**Rattus norvegicus Arhgef28, Rho guanine nucleotide exchange factor 28 [P0C6P5]**

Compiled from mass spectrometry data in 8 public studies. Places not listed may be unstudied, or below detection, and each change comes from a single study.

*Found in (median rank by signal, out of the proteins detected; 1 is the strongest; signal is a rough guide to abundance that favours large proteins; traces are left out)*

PC12 cells — no. 640 of 1900 (1 study)
cultured neuronal cells — no. 1200 of 6300 (1 study)
lateral septum — no. 1600 of 3800 (1 study)
hippocampus — no. 2900 of 8500 (2 studies, 2500 to 3400)
kidney — no. 4100 of 7600 (2 studies, 3600 to 4500)
kidney tubules — no. 3900 of 5900 (1 study)